Title: Chlorocebus sabaeus TBL3 (Transducin beta like 3) [A0A0D9RFL8]

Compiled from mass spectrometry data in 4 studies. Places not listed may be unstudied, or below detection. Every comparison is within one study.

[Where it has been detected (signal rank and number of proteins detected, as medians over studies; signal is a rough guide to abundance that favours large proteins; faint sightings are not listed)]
  COS-7 cells | no. 1400 of 7900 (1 study)
  Vero E6 cells (Chlorocebus sabaeus with Severe acute respiratory syndrome coronavirus 2) | no. 1600 of 4400 (3 studies, 810 to 2400)
  Vero E6 cells | no. 1700 of 5100 (2 studies, 900 to 2500)